Glycine max LOC100500475 (SHSP domain-containing protein) [C6T1V2]

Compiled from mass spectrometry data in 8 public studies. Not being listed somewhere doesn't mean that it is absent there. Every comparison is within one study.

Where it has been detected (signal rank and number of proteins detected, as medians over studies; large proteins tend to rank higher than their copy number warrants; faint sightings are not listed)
* seed | rank 48 of 1800 (2 studies, 44 to 52)
* tofu | rank 53 of 1300 (1 study)
* alternative protein food | rank 100 of 4300 (1 study)
* tempeh (microbial community with Glycine max) | rank 82 of 1100 (1 study)
* soy milk | rank 35 of 160 (1 study)
* miso (microbial community with Glycine max) | rank 230 of 1200 (1 study)
* radicle | rank 760 of 3100 (1 study)
* root | rank 1200 of 5500 (1 study)

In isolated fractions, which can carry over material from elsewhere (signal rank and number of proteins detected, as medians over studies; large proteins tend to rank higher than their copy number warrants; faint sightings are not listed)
* seed, protein isolate | rank 52 of 220 (1 study)

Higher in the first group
* 50 mM CaCl2 vs water [radicles of germinating soybean seeds]: 1.9-fold (n=3)
* flooding (2 days) vs non-flooded, in mutant line [roots including hypocotyl of 4-day-old soybean seedlings, flooding-tolerant mutant line]: 2.2-fold (n=3)